== Flavohemoprotein (hmp), Escherichia coli [P24232] ==

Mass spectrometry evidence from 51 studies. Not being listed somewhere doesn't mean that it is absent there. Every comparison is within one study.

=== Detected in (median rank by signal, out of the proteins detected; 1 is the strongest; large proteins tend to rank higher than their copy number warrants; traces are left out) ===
• biofilm (Proteus mirabilis with Escherichia coli with Enterococcus faecalis) [rank 680 of 5700 (1 study)]
• cultured cells (Escherichia coli with Escherichia virus T7) [rank 670 of 2700 (1 study)]
• biofilm (Proteus mirabilis with Escherichia coli) [rank 1400 of 5300 (1 study)]
• cultured cells [rank 880 of 1900 (42 studies, middle half 660 to 1100)]
• biofilm [rank 1800 of 2600 (1 study)]
• SNU-C5 cells (Homo sapiens with Escherichia coli) [rank 5900 of 9100 (1 study)]

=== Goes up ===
• biofilms of Escherichia coli strain Ec775 | TMN vs water control | 1.7× (n=4)
• Escherichia coli K-12 cells | editing-deficient IleRS vs wild-type IleRS, both with clpB deletion and norvaline added | 1.8× (n=4)
• Escherichia coli K-12 cells | norvaline added vs no addition, editing-deficient IleRS with clpB deletion | 2× (n=4)
• Escherichia coli K-12 cells | norvaline added vs no addition, editing-deficient IleRS | 2.1× (n=4)
• uropathogenic Escherichia coli CFT073 cells grown in MOPS glucose minimal medium | aerobic vs anaerobic growth, wild type | 3.9× (n=3)
• Escherichia coli K-12 MG1655 cells grown in MOPS glucose minimal medium | aerobic vs anaerobic growth, wild type | 1.6× (n=3)
• Escherichia coli K-12 MG1655 cells grown in Gutnick minimal medium and nitrogen-starved for 24 h | hfq deletion vs wild type | 2.3× (n=3)
• Escherichia coli BW25113 cells grown anaerobically in LB with nitrate | 2,2'-dipyridyl (iron chelation) vs no chelator, in tusA deletion | 2.8× (n=3)
• engineered formatotrophic Escherichia coli K4 strains carrying the mevalonate pathway plasmid | K4M* strain vs K4e parental strain, during mevalonate production | 9.3× (n=4)
• engineered formatotrophic Escherichia coli K4 strains carrying the mevalonate pathway plasmid | evolved K4Me1 vs K4e parental strain, during mevalonate production | 25× (n=4)
• engineered formatotrophic Escherichia coli K4 strains carrying the mevalonate pathway plasmid | evolved K4Me2 vs K4e parental strain, during mevalonate production | 110× (n=4)
• engineered formatotrophic Escherichia coli K4 strains | evolved K4Me1 vs K4e parental strain | 4.8× (n=3)
• engineered formatotrophic Escherichia coli K4 strains | evolved K4Me2 vs K4e parental strain | 5.5× (n=3)
• Escherichia coli BW25113 cells grown in M9 minimal medium | argR deletion vs wild type, both in glucose | 1.6× (n=3)
• human SNU-C5 colorectal cancer cells | EPEC-0 infection (2 h) vs uninfected | 13× (n=2)
• human SNU-C5 colorectal cancer cells | EPEC-1 infection (2 h) vs uninfected | 26× (n=2)
• human SNU-C5 colorectal cancer cells | EPEC-2 infection (2 h) vs uninfected | 37× (n=2)
• human SNU-C5 colorectal cancer cells | EPEC-1 TirAA infection (2 h) vs uninfected | 53× (n=2)

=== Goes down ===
• Escherichia coli W3110 Δrha cells carrying a rhamnose-inducible expression vector, grown in LB | periplasmic hGH production (Hbp signal peptide) vs empty vector | 6.5× (n=3)
• Escherichia coli W3110 Δrha cells carrying a rhamnose-inducible expression vector, grown in LB | periplasmic hGH production (OmpA signal peptide) vs empty vector | quantified only in empty vector (n=3)
• Escherichia coli clinical strain B36 cells | human serum vs RPMI medium, 2 h | 6.7× (n=6)
• Escherichia coli clinical strain MS14384 cells | human serum vs RPMI medium, 2 h | 4.1× (n=6)
• Escherichia coli clinical strain MS14387 cells | human serum vs RPMI medium, 2 h | 4.4× (n=6)
• uropathogenic Escherichia coli CFT073 cells grown in MOPS glucose minimal medium | fur deletion vs wild type, anaerobic growth | 1.9× (n=3)
• uropathogenic Escherichia coli CFT073 cells grown in MOPS glucose minimal medium | fur ryhB double deletion vs wild type, aerobic growth | 2× (n=3)
• Escherichia coli K-12 MG1655 cells grown in MOPS glucose minimal medium | fur deletion vs wild type, anaerobic growth | 2.1× (n=3)
• Escherichia coli K-12 MG1655 cells grown in Gutnick minimal medium and nitrogen-starved for 24 h | sdsR deletion vs wild type | 1.3× (n=3)
• Escherichia coli ATCC 25922 grown to early stationary phase in Mueller-Hinton broth | nitroxoline-resistant mutant M7 vs wild type | 2.1× (n=4)
• Escherichia coli ATCC 25922 grown to early stationary phase in Mueller-Hinton broth | nitroxoline-resistant mutant M10 vs wild type | 3.1× (n=4)
• Escherichia coli BW25113 cells grown anaerobically in LB with nitrate | tusA deletion vs wild type | 2.1× (n=3)
• Escherichia coli BW25113 cells grown anaerobically in LB with nitrate | mnmA deletion vs wild type | 1.5× (n=3)
• Escherichia coli BW25113 cells grown in M9 minimal medium | glucose plus casamino acids vs glucose only, wild type | 2.4× (n=3)
• Escherichia coli BW25113 cells grown in M9 minimal medium | glucose plus casamino acids vs glucose only, argR deletion | 4.6× (n=3)
• soluble fraction of E. coli delta metC cells grown in minimal medium to stationary phase | Resc4 expression vs natural metC expression | 1.6× (n=3)

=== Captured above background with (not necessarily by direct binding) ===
• pull-downs from Escherichia coli MG1655 lysate with immobilized DXPS-ABP 1 adducts | DXPS-ABP 1 adduct pull-down vs biotin control | 3.9× (n=3, technical repeats)